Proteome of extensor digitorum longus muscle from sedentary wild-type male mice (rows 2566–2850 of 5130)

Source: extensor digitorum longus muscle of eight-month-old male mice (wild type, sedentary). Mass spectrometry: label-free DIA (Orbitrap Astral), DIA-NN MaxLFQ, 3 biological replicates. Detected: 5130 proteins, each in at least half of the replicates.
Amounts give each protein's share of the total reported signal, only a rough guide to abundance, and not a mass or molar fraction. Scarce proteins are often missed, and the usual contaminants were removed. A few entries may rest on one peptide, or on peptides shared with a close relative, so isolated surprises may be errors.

| rank | symbol | protein name | amount (ppm) |
| --- | --- | --- | --- |
| 2566 | Usp2 | Ubiquitin carboxyl-terminal hydrolase 2 | 15 |
| 2567 | Trappc10 | Trafficking protein particle complex subunit 10 | 15 |
| 2568 | Otud6b | Deubiquitinase OTUD6B | 15 |
| 2569 | Usp10 | Ubiquitin carboxyl-terminal hydrolase 10 | 15 |
| 2570 | Dars2 | Aspartate--tRNA ligase, mitochondrial | 15 |
| 2571 | Nup155 | Nuclear pore complex protein Nup155 | 15 |
| 2572 | Rab8b | Ras-related protein Rab-8B | 15 |
| 2573 | Scfd2 | Sec1 family domain-containing protein 2 | 15 |
| 2574 | Iba57 | Iron-sulfur cluster assembly factor IBA57, mitochondrial | 15 |
| 2575 | Mrps7 | Small ribosomal subunit protein uS7m | 15 |
| 2576 | Pds5b | Sister chromatid cohesion protein PDS5 homolog B | 15 |
| 2577 | Numa1 | Nuclear mitotic apparatus protein 1 | 15 |
| 2578 | Add3 | Gamma-adducin | 15 |
| 2579 | Mapkapk5 | MAP kinase-activated protein kinase 5 | 15 |
| 2580 | Heatr3 | HEAT repeat-containing protein 3 | 15 |
| 2581 | Tbc1d7 | TBC1 domain family member 7 | 15 |
| 2582 | Lmod2 | Leiomodin-2 | 15 |
| 2583 | Nrbp1 | Nuclear receptor-binding protein | 15 |
| 2584 | Sh3bgrl3 | SH3 domain-binding glutamic acid-rich-like protein 3 | 15 |
| 2585 | Pde12 | 2',5'-phosphodiesterase 12 | 15 |
| 2586 | Mrps31 | Small ribosomal subunit protein mS31 | 15 |
| 2587 | Rbm8a | RNA-binding protein 8A | 15 |
| 2588 | Ccdc25 | Coiled-coil domain-containing protein 25 | 15 |
| 2589 | Cd38 | ADP-ribosyl cyclase/cyclic ADP-ribose hydrolase 1 | 15 |
| 2590 | Zfr | Zinc finger RNA-binding protein | 15 |
| 2591 | Mrpl21 | Large ribosomal subunit protein bL21m | 15 |
| 2592 | Pde2a | cGMP-dependent 3',5'-cyclic phosphodiesterase | 15 |
| 2593 | Styxl2 | Serine/threonine/tyrosine-interacting-like protein 2 | 15 |
| 2594 | Lnpep | Leucyl-cystinyl aminopeptidase | 15 |
| 2595 | Stard7 | StAR-related lipid transfer protein 7, mitochondrial | 15 |
| 2596 | Snx5 | Sorting nexin-5 | 15 |
| 2597 | Creg1 | Protein CREG1 | 15 |
| 2598 | Chd4 | Chromodomain-helicase-DNA-binding protein 4 | 15 |
| 2599 | Aebp1 | Adipocyte enhancer-binding protein 1 | 15 |
| 2600 | Kdm1a | Lysine-specific histone demethylase 1A | 15 |
| 2601 | Saysd1 | SAYSvFN domain-containing protein 1 | 15 |
| 2602 | Ears2 | Nondiscriminating glutamyl-tRNA synthetase EARS2, mitochondrial | 15 |
| 2603 | Nt5c | 5'(3')-deoxyribonucleotidase, cytosolic type | 15 |
| 2604 | Armc8 | Armadillo repeat-containing protein 8 | 15 |
| 2605 | Fkbp5 | Peptidyl-prolyl cis-trans isomerase FKBP5 | 15 |
| 2606 | Mfsd3 | Major facilitator superfamily domain-containing protein 3 | 15 |
| 2607 | Popdc1 | Popeye domain-containing protein 1 | 15 |
| 2608 | Cebpzos | Protein CEBPZOS | 15 |
| 2609 | Aldh9a1 | 4-trimethylaminobutyraldehyde dehydrogenase | 15 |
| 2610 | Chmp1a | Charged multivesicular body protein 1a | 15 |
| 2611 | Cav2 | Caveolin-2 | 15 |
| 2612 | Trappc9 | Trafficking protein particle complex subunit 9 | 14 |
| 2613 | Mustn1 | Musculoskeletal embryonic nuclear protein 1 | 14 |
| 2614 | Dhodh | Dihydroorotate dehydrogenase (quinone), mitochondrial | 14 |
| 2615 | Plxdc2 | Plexin domain-containing protein 2 | 14 |
| 2616 | Lmod1 | Leiomodin-1 | 14 |
| 2617 | Nagk | N-acetyl-D-glucosamine kinase | 14 |
| 2618 | Dffa | DNA fragmentation factor subunit alpha | 14 |
| 2619 | Hnrnpr | Heterogeneous nuclear ribonucleoprotein R | 14 |
| 2620 | Srrt | Serrate RNA effector molecule homolog | 14 |
| 2621 | Eln | Elastin | 14 |
| 2622 | Amd2/Amd1 | S-adenosylmethionine decarboxylase proenzyme 2 | 14 |
| 2623 | Cd163 | Scavenger receptor cysteine-rich type 1 protein M130 | 14 |
| 2624 | Dcun1d1 | DCN1-like protein 1 | 14 |
| 2625 | Abcc1 | Multidrug resistance-associated protein 1 | 14 |
| 2626 | Mkrn2 | E3 ubiquitin-protein ligase makorin-2 | 14 |
| 2627 | Scamp3 | Secretory carrier-associated membrane protein 3 | 14 |
| 2628 | Dctn6 | Dynactin subunit 6 | 14 |
| 2629 | Golga5 | Golgin subfamily A member 5 | 14 |
| 2630 | Mrpl19 | Large ribosomal subunit protein bL19m | 14 |
| 2631 | Serhl | Serine hydrolase-like protein | 14 |
| 2632 | Ube4a | Ubiquitin conjugation factor E4 A | 14 |
| 2633 | Ctsl | Procathepsin L | 14 |
| 2634 | Abhd14b | Putative protein-lysine deacylase ABHD14B | 14 |
| 2635 | Bag1 | BAG family molecular chaperone regulator 1 | 14 |
| 2636 | Trim16 | Tripartite motif-containing protein 16 | 14 |
| 2637 | Stat3 | Signal transducer and activator of transcription 3 | 14 |
| 2638 | Cpe | Carboxypeptidase E | 14 |
| 2639 | Trappc11 | Trafficking protein particle complex subunit 11 | 14 |
| 2640 | Clasp1 | CLIP-associating protein 1 | 14 |
| 2641 | Ubfd1 | Ubiquitin domain-containing protein UBFD1 | 14 |
| 2642 | Tm9sf2 | Transmembrane 9 superfamily member 2 | 14 |
| 2643 | Btf3l4 | Transcription factor BTF3 homolog 4 | 14 |
| 2644 | Dbnl | Drebrin-like protein | 14 |
| 2645 | Cox15 | Heme A synthase COX15 | 14 |
| 2646 | Itih5 | Inter-alpha-trypsin inhibitor heavy chain H5 | 14 |
| 2647 | Sema3c | Semaphorin-3C | 14 |
| 2648 | Flot2 | Flotillin-2 | 14 |
| 2649 | Sf3b1 | Splicing factor 3B subunit 1 | 14 |
| 2650 | Angptl7 | Angiopoietin-related protein 7 | 14 |
| 2651 | Tcea3 | Transcription elongation factor A protein 3 | 14 |
| 2652 | Slc25a32 | Solute carrier family 25 member 32 | 14 |
| 2653 | Ppm1g | Protein phosphatase 1G | 14 |
| 2654 | Smoc2 | SPARC-related modular calcium-binding protein 2 | 14 |
| 2655 | Ccdc127 | Coiled-coil domain-containing protein 127 | 14 |
| 2656 | Zer1 | Protein zer-1 homolog | 14 |
| 2657 | Guk1 | Guanylate kinase | 14 |
| 2658 | Mapre2 | Microtubule-associated protein RP/EB family member 2 | 14 |
| 2659 | Asl | Argininosuccinate lyase | 14 |
| 2660 | Flot1 | Flotillin-1 | 14 |
| 2661 | Ruvbl1 | RuvB-like 1 | 14 |
| 2662 | Obsl1 | Obscurin-like protein 1 | 14 |
| 2663 | Prnp | Major prion protein | 14 |
| 2664 | Mrps11 | Small ribosomal subunit protein uS11m | 14 |
| 2665 | Clic4 | Chloride intracellular channel protein 4 | 14 |
| 2666 | Ufl1 | E3 UFM1-protein ligase 1 | 14 |
| 2667 | Gamt | Guanidinoacetate N-methyltransferase | 14 |
| 2668 | Ecm1 | Extracellular matrix protein 1 | 14 |
| 2669 | L3hypdh | Trans-L-3-hydroxyproline dehydratase | 14 |
| 2670 | Fam98b | Protein FAM98B | 14 |
| 2671 | Mknk1 | MAP kinase-interacting serine/threonine-protein kinase 1 | 14 |
| 2672 | Rilpl1 | RILP-like protein 1 | 14 |
| 2673 | Podxl | Podocalyxin | 14 |
| 2674 | Mtmr9 | Myotubularin-related protein 9 | 14 |
| 2675 | Tex264 | Testis-expressed protein 264 homolog | 14 |
| 2676 | Asb16 | Ankyrin repeat and SOCS box protein 16 | 14 |
| 2677 | Septin9 | Septin-9 | 14 |
| 2678 | Ublcp1 | Ubiquitin-like domain-containing CTD phosphatase 1 | 14 |
| 2679 | Mlf1 | Myeloid leukemia factor 1 | 14 |
| 2680 | Rab35 | Ras-related protein Rab-35 | 14 |
| 2681 | Amy1 | Alpha-amylase 1 | 14 |
| 2682 | Dkc1 | H/ACA ribonucleoprotein complex subunit DKC1 | 14 |
| 2683 | Aldh1l2/Aldh1l1 | Mitochondrial 10-formyltetrahydrofolate dehydrogenase | 14 |
| 2684 | Mark3 | MAP/microtubule affinity-regulating kinase 3 | 14 |
| 2685 | Jchain | Immunoglobulin J chain | 14 |
| 2686 | Npl | N-acetylneuraminate lyase | 14 |
| 2687 | Sars2 | Serine--tRNA ligase, mitochondrial | 14 |
| 2688 | Atg4a | Cysteine protease ATG4A | 14 |
| 2689 | Hcfc1 | Host cell factor 1 | 14 |
| 2690 | Pptc7 | Protein phosphatase PTC7 homolog | 14 |
| 2691 | Psmf1 | Proteasome inhibitor PI31 subunit | 14 |
| 2692 | Dcps | m7GpppX diphosphatase | 14 |
| 2693 | Actr10 | Actin-related protein 10 | 14 |
| 2694 | Vcan | Versican core protein | 14 |
| 2695 | Ivns1abp | Influenza virus NS1A-binding protein homolog | 14 |
| 2696 | Mical1 | [F-actin]-monooxygenase MICAL1 | 14 |
| 2697 | Yme1l1 | ATP-dependent zinc metalloprotease YME1L1 | 14 |
| 2698 | Mrpl33 | Large ribosomal subunit protein bL33m | 14 |
| 2699 | Tmem230 | Transmembrane protein 230 | 14 |
| 2700 | Cntfr | Ciliary neurotrophic factor receptor subunit alpha | 14 |
| 2701 | Gtpbp1 | GTP-binding protein 1 | 14 |
| 2702 | Creb1 | Cyclic AMP-responsive element-binding protein 1 | 14 |
| 2703 | Trappc4 | Trafficking protein particle complex subunit 4 | 14 |
| 2704 | Qrsl1 | Glutamyl-tRNA(Gln) amidotransferase subunit A, mitochondrial | 14 |
| 2705 | Cbx1 | Chromobox protein homolog 1 | 14 |
| 2706 | Rab24 | Ras-related protein Rab-24 | 14 |
| 2707 | Adck1 | AarF domain-containing protein kinase 1 | 14 |
| 2708 | Retn | Resistin | 14 |
| 2709 | Kcnma1 | Calcium-activated potassium channel subunit alpha-1 | 14 |
| 2710 | Gstm7 | Glutathione S-transferase Mu 7 | 14 |
| 2711 | Rpa1 | Replication protein A 70 kDa DNA-binding subunit | 14 |
| 2712 | Tppp | Tubulin polymerization-promoting protein | 14 |
| 2713 | Tmem63b | Mechanosensitive cation channel TMEM63B | 14 |
| 2714 | Adprs | ADP-ribosylhydrolase ARH3 | 14 |
| 2715 | Echdc3 | Enoyl-CoA hydratase domain-containing protein 3, mitochondrial | 14 |
| 2716 | Pak2 | Serine/threonine-protein kinase PAK 2 | 14 |
| 2717 | Szrd1 | SUZ RNA-binding domain-containing | 14 |
| 2718 | Mrpl28 | Large ribosomal subunit protein bL28m | 14 |
| 2719 | Col4a5 | Col4a5 protein | 14 |
| 2720 | Lgals3 | Galectin-3 | 14 |
| 2721 | D17h6s53e | Uncharacterized protein C6orf47 homolog | 13 |
| 2722 | Sf3b6 | Splicing factor 3B subunit 6 | 13 |
| 2723 | Mrps28 | Small ribosomal subunit protein bS1m | 13 |
| 2724 | Abcc4 | ATP-binding cassette sub-family C member 4 | 13 |
| 2725 | Arfgef2 | Brefeldin A-inhibited guanine nucleotide-exchange protein 2 | 13 |
| 2726 | Ddo | D-aspartate oxidase | 13 |
| 2727 | Atl3 | Atlastin-3 | 13 |
| 2728 | Sf3b2 | Splicing factor 3B subunit 2 | 13 |
| 2729 | Iglc1 | Immunoglobulin lambda constant 1 | 13 |
| 2730 | Mrps2 | Small ribosomal subunit protein uS2m | 13 |
| 2731 | Rnf114 | E3 ubiquitin-protein ligase RNF114 | 13 |
| 2732 | Abcb1b/Abcb4/Abcb1a | ATP-dependent translocase ABCB1 | 13 |
| 2733 | Glrx5 | Glutaredoxin-related protein 5, mitochondrial | 13 |
| 2734 | Tpd52 | Tumor protein D52 | 13 |
| 2735 | Ppp2r3a | 3222402P14Rik protein | 13 |
| 2736 | Nudt9 | ADP-ribose pyrophosphatase, mitochondrial | 13 |
| 2737 | Thrap3 | Thyroid hormone receptor-associated protein 3 | 13 |
| 2738 | Rab33b | Ras-related protein Rab-33B | 13 |
| 2739 | Gtf2i | General transcription factor II-I | 13 |
| 2740 | Slc30a9 | Proton-coupled zinc antiporter SLC30A9, mitochondrial | 13 |
| 2741 | Copg1 | Coatomer subunit gamma-1 | 13 |
| 2742 | Kif1c | Kinesin-like protein KIF1C | 13 |
| 2743 | Ogfr | Opioid growth factor receptor | 13 |
| 2744 | Fdps | Farnesyl pyrophosphate synthase | 13 |
| 2745 | Pafah1b2 | Platelet-activating factor acetylhydrolase IB subunit alpha2 | 13 |
| 2746 | Skic3 | Superkiller complex protein 3 | 13 |
| 2747 | Hbs1l | HBS1-like protein | 13 |
| 2748 | Nadk2 | NAD kinase 2, mitochondrial | 13 |
| 2749 | Atp1b3 | Sodium/potassium-transporting ATPase subunit beta-3 | 13 |
| 2750 | Tubg1 | Tubulin gamma-1 chain | 13 |
| 2751 | Ccdc91 | Coiled-coil domain-containing protein 91 | 13 |
| 2752 | Crym | Ketimine reductase mu-crystallin | 13 |
| 2753 | Babam1 | BRISC and BRCA1-A complex member 1 | 13 |
| 2754 | Plcb3 | 1-phosphatidylinositol 4,5-bisphosphate phosphodiesterase beta-3 | 13 |
| 2755 | Cpb2 | Carboxypeptidase B2 | 13 |
| 2756 | Nudcd3 | NudC domain-containing protein 3 | 13 |
| 2757 | Syngr1 | Synaptogyrin-1 | 13 |
| 2758 | Trnt1 | CCA tRNA nucleotidyltransferase 1, mitochondrial | 13 |
| 2759 | Pomgnt2 | Protein O-linked-mannose beta-1,4-N-acetylglucosaminyltransferase 2 | 13 |
| 2760 | Mesd | LRP chaperone MESD | 13 |
| 2761 | Tprg1l | Tumor protein p63-regulated gene 1-like protein | 13 |
| 2762 | Q91V76 | Ester hydrolase C11orf54 homolog | 13 |
| 2763 | Strbp/Ilf3 | Spermatid perinuclear RNA-binding protein | 13 |
| 2764 | Igtp | Immunity-related GTPase family M protein 3 | 13 |
| 2765 | Galk2 | N-acetylgalactosamine kinase | 13 |
| 2766 | Dhrs1 | Dehydrogenase/reductase SDR family member 1 | 13 |
| 2767 | Trim65 | E3 ubiquitin-protein ligase TRIM65 | 13 |
| 2768 | Arf6 | ADP-ribosylation factor 6 | 13 |
| 2769 | Serpinb1a | Leukocyte elastase inhibitor A | 13 |
| 2770 | Eif2b1 | Translation initiation factor eIF2B subunit alpha | 13 |
| 2771 | Ppp1cc | Serine/threonine-protein phosphatase PP1-gamma catalytic subunit | 13 |
| 2772 | Pgm2 | Phosphopentomutase | 13 |
| 2773 | Ccdc6 | Coiled-coil domain-containing protein 6 | 13 |
| 2774 | Atpaf2 | ATP synthase mitochondrial F1 complex assembly factor 2 | 13 |
| 2775 | Kif1b | Kinesin-like protein KIF1B | 13 |
| 2776 | Eif2s3y | Eukaryotic translation initiation factor 2 subunit 3, Y-linked | 13 |
| 2777 | Fgf1 | Fibroblast growth factor 1 | 13 |
| 2778 | Isca2 | Iron-sulfur cluster assembly 2 homolog, mitochondrial | 13 |
| 2779 | Wls | Protein wntless homolog | 13 |
| 2780 | Arhgap29 | Rho GTPase-activating protein 29 | 13 |
| 2781 | Pip4k2a/Pip4k2b | Phosphatidylinositol 5-phosphate 4-kinase type-2 alpha | 13 |
| 2782 | Raly | RNA-binding protein Raly | 13 |
| 2783 | Fmo5 | Flavin-containing monooxygenase 5 | 13 |
| 2784 | Clasp2 | CLIP-associating protein 2 | 13 |
| 2785 | Lrrc2 | Leucine-rich repeat-containing protein 2 | 13 |
| 2786 | Plod1 | Procollagen-lysine,2-oxoglutarate 5-dioxygenase 1 | 13 |
| 2787 | Gpc4 | Glypican-4 | 13 |
| 2788 | Fmo2 | Dimethylaniline monooxygenase [N-oxide-forming] 2 | 13 |
| 2789 | Rufy1 | RUN and FYVE domain-containing protein 1 | 13 |
| 2790 | QNG1 | Queuosine 5'-phosphate N-glycosylase/hydrolase | 13 |
| 2791 | Mief2 | Mitochondrial dynamics protein MID49 | 13 |
| 2792 | Ubap2l | Ubiquitin-associated protein 2-like | 13 |
| 2793 | Nudt8 | Mitochondrial coenzyme A diphosphatase NUDT8 | 13 |
| 2794 | Acaca | Acetyl-CoA carboxylase 1 | 13 |
| 2795 | Fbln1 | Fibulin-1 | 13 |
| 2796 | Slc25a15 | Mitochondrial ornithine transporter 1 | 13 |
| 2797 | Parp12 | Protein mono-ADP-ribosyltransferase PARP12 | 13 |
| 2798 | Sf3a1 | Splicing factor 3A subunit 1 | 13 |
| 2799 | Gns | N-acetylglucosamine-6-sulfatase | 13 |
| 2800 | Mstn | Growth/differentiation factor 8 | 13 |
| 2801 | Mrpl13 | Large ribosomal subunit protein uL13m | 13 |
| 2802 | Otud4 | OTU domain-containing protein 4 | 13 |
| 2803 | Sntb2 | Beta-2-syntrophin | 13 |
| 2804 | Ca4 | Carbonic anhydrase 4 | 13 |
| 2805 | Ubr1 | E3 ubiquitin-protein ligase UBR1 | 13 |
| 2806 | Rpa2 | Replication protein A 32 kDa subunit | 13 |
| 2807 | Uckl1 | Uridine-cytidine kinase-like 1 | 13 |
| 2808 | Map4k5 | Mitogen-activated protein kinase kinase kinase kinase 5 | 13 |
| 2809 | Enpp1 | Ectonucleotide pyrophosphatase/phosphodiesterase family member 1 | 13 |
| 2810 | Top2b | DNA topoisomerase 2-beta | 13 |
| 2811 | Hexa | Beta-hexosaminidase subunit alpha | 13 |
| 2812 | Rock2 | Rho-associated protein kinase 2 | 13 |
| 2813 | Ddah1 | N(G),N(G)-dimethylarginine dimethylaminohydrolase 1 | 13 |
| 2814 | Setd3 | Actin-histidine N-methyltransferase | 13 |
| 2815 | Ptar1 | Protein prenyltransferase alpha subunit repeat-containing 1 | 13 |
| 2816 | Cnn1 | Calponin-1 | 12 |
| 2817 | Pcnt | Pericentrin | 12 |
| 2818 | Mrps18b | Small ribosomal subunit protein mS40 | 12 |
| 2819 | Sec24b | Sec24-related gene family, member B (S. cerevisiae) | 12 |
| 2820 | Gapvd1 | GTPase-activating protein and VPS9 domain-containing protein 1 | 12 |
| 2821 | Sirt3 | NAD-dependent protein deacetylase sirtuin-3 | 12 |
| 2822 | Lama3 | Laminin subunit alpha-3 | 12 |
| 2823 | Azgp1 | Zinc-alpha-2-glycoprotein | 12 |
| 2824 | Coro1a | Coronin-1A | 12 |
| 2825 | Osgepl1 | tRNA N6-adenosine threonylcarbamoyltransferase, mitochondrial | 12 |
| 2826 | Snrnp40 | U5 small nuclear ribonucleoprotein 40 kDa protein | 12 |
| 2827 | Mief1 | Mitochondrial dynamics protein MID51 | 12 |
| 2828 | Dpm1 | Dolichol-phosphate mannosyltransferase subunit 1 | 12 |
| 2829 | Ranbp3 | Ran-binding protein 3 | 12 |
| 2830 | Mmaa | Methylmalonic aciduria type A homolog, mitochondrial | 12 |
| 2831 | Ppcs | Phosphopantothenate--cysteine ligase | 12 |
| 2832 | Mboat7 | Membrane-bound acylglycerophosphatidylinositol O-acyltransferase MBOAT7 | 12 |
| 2833 | Vta1 | Vacuolar protein sorting-associated protein VTA1 homolog | 12 |
| 2834 | Alkbh3 | Alpha-ketoglutarate-dependent dioxygenase alkB homolog 3 | 12 |
| 2835 | Tefm | Transcription elongation factor, mitochondrial | 12 |
| 2836 | Atp6v1d | V-type proton ATPase subunit D | 12 |
| 2837 | Poglut1 | Protein O-glucosyltransferase 1 | 12 |
| 2838 | Abcd3 | ATP-binding cassette sub-family D member 3 | 12 |
| 2839 | Arl2 | ADP-ribosylation factor-like protein 2 | 12 |
| 2840 | Lrrc30 | Leucine-rich repeat-containing protein 30 | 12 |
| 2841 | Ache | Acetylcholinesterase | 12 |
| 2842 | Scrn1 | Secernin-1 | 12 |
| 2843 | Trmu | Mitochondrial tRNA-specific 2-thiouridylase 1 | 12 |
| 2844 | Phf5a | PHD finger-like domain-containing protein 5A | 12 |
| 2845 | Faf2 | FAS-associated factor 2 | 12 |
| 2846 | Inf2 | Inverted formin-2 | 12 |
| 2847 | Mrps16 | Small ribosomal subunit protein bS16m | 12 |
| 2848 | Pir | Pirin | 12 |
| 2849 | Mrpl22 | Large ribosomal subunit protein uL22m | 12 |
| 2850 | Nap1l1 | Nucleosome assembly protein 1-like 1 | 12 |